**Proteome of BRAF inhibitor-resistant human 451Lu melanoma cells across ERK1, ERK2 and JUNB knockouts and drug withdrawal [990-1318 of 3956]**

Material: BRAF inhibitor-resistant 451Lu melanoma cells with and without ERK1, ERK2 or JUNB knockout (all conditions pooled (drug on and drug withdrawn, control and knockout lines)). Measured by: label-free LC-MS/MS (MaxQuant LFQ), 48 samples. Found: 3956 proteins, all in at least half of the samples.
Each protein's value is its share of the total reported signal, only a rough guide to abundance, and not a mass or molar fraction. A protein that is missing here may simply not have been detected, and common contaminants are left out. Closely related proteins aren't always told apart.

| gene | share (ppm) |
| --- | --- |
| G3BP1 | 170 |
| MYH14 | 170 |
| SYNE2 | 170 |
| CDC42 | 170 |
| NDUFA5 | 170 |
| CTNNBL1 | 160 |
| IGSF8 | 160 |
| EFHD2 | 160 |
| NENF | 160 |
| MANF | 160 |
| TMX1 | 160 |
| SUCLG1 | 160 |
| GET3 | 160 |
| RALB | 160 |
| MSH6 | 160 |
| EIF1/EIF1B | 160 |
| RAB8A | 160 |
| ECH1 | 160 |
| YLPM1 | 160 |
| EBNA1BP2 | 160 |
| ARF6 | 160 |
| RPL26 | 160 |
| HMOX2 | 160 |
| NUP153 | 160 |
| ACOT1 | 160 |
| PKN2 | 160 |
| P4HA2 | 160 |
| SART3 | 160 |
| MRPS7 | 160 |
| MTA2 | 160 |
| SMC2 | 160 |
| PABPC4 | 160 |
| EIF5 | 160 |
| TRIP11 | 160 |
| SEPTIN10 | 160 |
| TRIO | 160 |
| POR | 160 |
| U2AF1 | 160 |
| LARP1 | 160 |
| TXNDC12 | 160 |
| NCOA5 | 160 |
| DTYMK | 160 |
| SOX10 | 160 |
| MIA3 | 160 |
| RNPS1 | 150 |
| UCHL5 | 150 |
| TOMM22 | 150 |
| CMAS | 150 |
| SNRPA | 150 |
| HEXA | 150 |
| POLR2H | 150 |
| EHD1 | 150 |
| FAM162A | 150 |
| MRPL37 | 150 |
| NDUFS3 | 150 |
| NCBP1 | 150 |
| NUDT21 | 150 |
| WDHD1 | 150 |
| ACAA1 | 150 |
| AP3D1 | 150 |
| SNRPD1 | 150 |
| CLPTM1 | 150 |
| AKAP8 | 150 |
| PAK2 | 150 |
| TBL2 | 150 |
| GNA13 | 150 |
| EIF3H | 150 |
| GOLGA4 | 150 |
| PCYOX1 | 150 |
| MRTO4 | 150 |
| ZFR | 150 |
| UTP14A | 150 |
| ADSL | 150 |
| SAR1B | 150 |
| PRMT5 | 150 |
| MFF | 150 |
| PDCD6IP | 150 |
| DNM1L | 150 |
| TEX2 | 150 |
| CUL1 | 150 |
| NAPA | 150 |
| WBP11 | 150 |
| CDC42BPB | 150 |
| CDK2 | 150 |
| HDGFL2 | 150 |
| MAT2A | 140 |
| MCCC2 | 140 |
| WDR36 | 140 |
| LRRC47 | 140 |
| DNAJC5 | 140 |
| COPZ1 | 140 |
| FKBP11 | 140 |
| GOLGA3 | 140 |
| POLR2B | 140 |
| TNPO3 | 140 |
| ITGB1 | 140 |
| RNF20 | 140 |
| ERH | 140 |
| SEC63 | 140 |
| TOM1 | 140 |
| DDX23 | 140 |
| MYO1D | 140 |
| TCERG1 | 140 |
| ITGAV | 140 |
| PCMT1 | 140 |
| MYO5A | 140 |
| GOLIM4 | 140 |
| BTF3 | 140 |
| SEC13 | 140 |
| LACTB2 | 140 |
| GMPS | 140 |
| RBM14 | 140 |
| SNRPN/SNRPB | 140 |
| CPNE3 | 140 |
| CHMP4B | 140 |
| POLDIP3 | 140 |
| SFXN3 | 140 |
| BPNT2 | 140 |
| NUP98 | 140 |
| NUP133 | 140 |
| IDH3G | 140 |
| SNX3 | 140 |
| NDUFV1 | 140 |
| TFG | 140 |
| UBE2M | 140 |
| CEP170 | 140 |
| SRSF9 | 140 |
| FN1 | 140 |
| POLR1A | 140 |
| HEXB | 140 |
| AIMP1 | 140 |
| TRRAP | 140 |
| CAPN2 | 140 |
| JPT1 | 140 |
| IMPA1 | 140 |
| GRB2 | 140 |
| KPNA4 | 140 |
| FAM50A | 140 |
| CPSF6 | 140 |
| TMF1 | 140 |
| CPT2 | 140 |
| CYC1 | 130 |
| ACAT2 | 130 |
| NQO1 | 130 |
| GPS1 | 130 |
| DNAJC13 | 130 |
| PPP1R12A | 130 |
| SORD | 130 |
| ATP6V1H | 130 |
| CRNKL1 | 130 |
| CISD2 | 130 |
| SNRNP40 | 130 |
| SAE1 | 130 |
| SNRPB2 | 130 |
| RPL36AL/RPL36A | 130 |
| PURA | 130 |
| PDIA5 | 130 |
| CDK5RAP3 | 130 |
| ARPC4 | 130 |
| BAG6 | 130 |
| PGRMC2 | 130 |
| SUN2 | 130 |
| ARPC3 | 130 |
| SLC16A1 | 130 |
| HIBADH | 130 |
| OSBP | 130 |
| GOLGA2 | 130 |
| TCEA1 | 130 |
| AP1B1 | 130 |
| VASP | 130 |
| CA8 | 130 |
| SLC25A1 | 130 |
| COPS4 | 130 |
| TAGLN2 | 130 |
| ERP44 | 130 |
| PUS7 | 130 |
| CDC73 | 130 |
| NXF1 | 130 |
| TRA2B | 130 |
| BLVRA | 130 |
| SNRPD3 | 130 |
| RPRD1B | 130 |
| FKBP10 | 130 |
| TTLL12 | 130 |
| SMARCD2 | 130 |
| RDH11 | 130 |
| PFKL | 130 |
| UQCRH | 130 |
| RAB18 | 130 |
| BLVRB | 130 |
| HMOX1 | 130 |
| RAB38 | 130 |
| GYPC | 130 |
| MYCBP | 130 |
| XAB2 | 130 |
| MRE11 | 130 |
| DNAJA3 | 130 |
| GATAD2A | 130 |
| PDAP1 | 130 |
| CYB5R1 | 130 |
| PLAUR | 120 |
| FAHD1 | 120 |
| GNS | 120 |
| AASS | 120 |
| COPS2 | 120 |
| CAB39 | 120 |
| SMARCE1 | 120 |
| MRPL57 | 120 |
| MRPL4 | 120 |
| RRP9 | 120 |
| ARF5 | 120 |
| TUBB2B | 120 |
| DCTN1 | 120 |
| COX17 | 120 |
| CBX5 | 120 |
| PICALM | 120 |
| SMARCC2 | 120 |
| MELTF | 120 |
| CD81 | 120 |
| PC | 120 |
| MSH2 | 120 |
| UBE2I | 120 |
| DAZAP1 | 120 |
| CLTA | 120 |
| VMP1 | 120 |
| CARS1 | 120 |
| AKAP9 | 120 |
| BET1 | 120 |
| MRPS9 | 120 |
| SEC23B | 120 |
| TMEM165 | 120 |
| PSMA5 | 120 |
| EXOSC10 | 120 |
| AHCTF1 | 120 |
| XPO5 | 120 |
| NAA10 | 120 |
| NOP16 | 120 |
| WASHC2C | 120 |
| SBDS | 120 |
| MGME1 | 120 |
| LNPK | 120 |
| SYMPK | 120 |
| TRMT10C | 120 |
| APOL2 | 120 |
| MPP1 | 120 |
| DYNC1LI2 | 120 |
| SCD | 120 |
| BPTF | 120 |
| GNPDA1 | 120 |
| SLC7A5 | 120 |
| POGZ | 120 |
| NARS2 | 120 |
| ABCD1 | 120 |
| RER1 | 120 |
| TWF1 | 120 |
| NUCB1 | 120 |
| RAB21 | 120 |
| SLC25A3 | 120 |
| MLANA | 120 |
| MRPL15 | 110 |
| PPP1R18 | 110 |
| DNTTIP2 | 110 |
| RPL18A | 110 |
| MRPS25 | 110 |
| GNL2 | 110 |
| PSMA1 | 110 |
| ZNF143 | 110 |
| NHERF1 | 110 |
| SMAP | 110 |
| POLR2E | 110 |
| EDC4 | 110 |
| TOP2B | 110 |
| ARHGAP1 | 110 |
| UFL1 | 110 |
| DCTN2 | 110 |
| CEP131 | 110 |
| ITSN2 | 110 |
| USP47 | 110 |
| RBBP7 | 110 |
| RO60 | 110 |
| SRPK2 | 110 |
| DOCK10 | 110 |
| USP48 | 110 |
| MORC3 | 110 |
| SCAF4 | 110 |
| DBNL | 110 |
| RNMT | 110 |
| SMU1 | 110 |
| DDX54 | 110 |
| CSRP1 | 110 |
| EIF3F | 110 |
| TMEM230 | 110 |
| GRPEL1 | 110 |
| RHOT2 | 110 |
| NSDHL | 110 |
| PML | 110 |
| TBRG4 | 110 |
| SIRPA | 110 |
| LUZP1 | 110 |
| HMGN2 | 110 |
| ATP2B1 | 110 |
| RAB3GAP1 | 110 |
| RRS1 | 110 |
| AATF | 110 |
| MFN2 | 110 |
| PPIL1 | 110 |
| APEH | 110 |
| POFUT1 | 110 |
| MAP4K4 | 110 |
| NAGK | 110 |
| PRKAR2A | 110 |
| AQR | 110 |
| GMFB | 110 |
| KRI1 | 110 |
| GALE | 110 |
| NAA15 | 110 |
| ASRGL1 | 110 |
| PPP2R2A | 110 |
| BID | 110 |
| TACO1 | 110 |
| NOL10 | 110 |
| XPO7 | 110 |
| NRAS | 110 |
| FIP1L1 | 110 |
| PLCG1 | 110 |
| ADSS2 | 110 |
| PRPF3 | 110 |
| TMX3 | 100 |
| RFC2 | 100 |